== GALM Aldose 1-epimerase in Macaca mulatta ==

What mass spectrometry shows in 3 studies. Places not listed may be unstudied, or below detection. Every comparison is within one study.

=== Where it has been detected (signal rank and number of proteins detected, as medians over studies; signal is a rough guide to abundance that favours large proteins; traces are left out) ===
• kidney; no. 170 of 5900 (1 study)
• fallopian tube; no. 310 of 6400 (1 study)
• seminal plasma; no. 170 of 1600 (1 study)
• thyroid gland; no. 420 of 5000 (1 study)
• duodenum; no. 500 of 5900 (1 study)
• uterus; no. 530 of 4800 (1 study)
• pancreas; no. 600 of 5300 (1 study)
• aortic arch; no. 580 of 4800 (1 study)
• adrenal gland; no. 710 of 7100 (1 study)
• femoral artery; no. 510 of 3500 (1 study)
• carotid artery; no. 590 of 4500 (1 study)
• liver; no. 710 of 4900 (1 study)
• lung; no. 950 of 6200 (1 study)
• ileocecum; no. 880 of 5300 (1 study)
• cecum; no. 1100 of 6500 (1 study)
• femoral vein; no. 750 of 3300 (1 study)
• stomach; no. 1100 of 6600 (1 study)
• pituitary gland; no. 1600 of 7200 (1 study)
• ovary; no. 1200 of 4400 (1 study)
• facial skin; no. 1200 of 3400 (1 study)
• skin of back; no. 1600 of 5300 (1 study)
• spleen; no. 1800 of 6400 (1 study)
• thymus; no. 1800 of 6800 (1 study)
• heart; no. 1500 of 3300 (1 study)
• skeletal muscle; no. 1400 of 2000 (1 study)
• hypothalamus; no. 2400 of 6100 (1 study)
• hippocampus; no. 2400 of 5800 (1 study)
• supramarginal gyrus; no. 3100 of 6200 (1 study)
• frontal pole; no. 3100 of 6000 (1 study)
• superior temporal gyrus; no. 3100 of 6000 (1 study)

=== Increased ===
• gestation day 110 vs day 85 [albumin-depleted amniotic fluid from pregnant rhesus macaques]: 1.5-fold (n=7)
• gestation day 135 vs day 85 [albumin-depleted amniotic fluid from pregnant rhesus macaques]: 1.4-fold (n=7)
• elderly (23-27 years) vs juvenile (3 years) [ovary of female rhesus macaques]: 3.3-fold (n=4)